**Solute carrier family 35 member C1 (Slc35c1) in Rattus norvegicus [A0ABK0LPT0]**

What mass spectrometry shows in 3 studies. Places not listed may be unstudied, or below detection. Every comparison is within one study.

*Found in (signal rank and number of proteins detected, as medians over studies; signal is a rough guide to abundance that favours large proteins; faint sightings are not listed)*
prostate	no. 970 of 3900 (1 study)
INS-1E cells	no. 4900 of 10000 (1 study)

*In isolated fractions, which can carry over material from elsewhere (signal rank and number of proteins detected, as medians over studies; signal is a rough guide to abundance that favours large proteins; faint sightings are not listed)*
INS-1E cells, membranes	no. 2700 of 9300 (1 study)

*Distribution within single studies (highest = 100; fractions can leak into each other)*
fractions of INS-1E cells: membranes 100, whole 38, nucleus 14

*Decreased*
3D spheroid culture vs 2D monolayer culture, in primary cells from DMBA-induced mammary tumours of female Wistar rats, expanded in culture: 1.7x (n=5)

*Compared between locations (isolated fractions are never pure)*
membrane fraction vs total lysate, in Rattus norvegicus INS-1E cells: 2.1x higher (n=3)
nucleus vs total lysate, in Rattus norvegicus INS-1E cells: 2.8x lower (n=3)